Title: Pap3 (Purple acid phosphatase), Glycine max [Q6YGT9]

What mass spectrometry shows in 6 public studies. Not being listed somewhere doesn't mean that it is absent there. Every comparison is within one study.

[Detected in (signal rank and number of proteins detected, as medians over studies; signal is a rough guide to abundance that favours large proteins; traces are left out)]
  root; rank 350 of 5500 (1 study)
  radicle; rank 650 of 3100 (1 study)
  leaf; rank 590 of 1900 (3 studies, 400 to 1100)
  leaf (Glycine max with Tetranychus urticae); rank 530 of 840 (1 study)

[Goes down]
  radicles of germinating soybean seeds | 50 mM CaCl2 vs water | 1.8x (n=3)
  roots including hypocotyl of 4-day-old soybean seedlings, cultivar Enrei | flooding (2 days) vs non-flooded, in wild type | 1.6x (n=3)